**Indole-3-carboxylic acid-O-sulfate**

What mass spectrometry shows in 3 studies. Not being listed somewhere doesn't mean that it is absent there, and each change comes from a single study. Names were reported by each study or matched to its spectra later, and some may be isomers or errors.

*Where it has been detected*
CD8+ T cells (Mus musculus) [1 study]
urine (Rattus norvegicus) [1 study]

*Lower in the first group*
low-fiber purified diet vs chow, both with anti-PD-1, in serum of female C57BL/6J mice bearing subcutaneous tumors: 30x (n=8)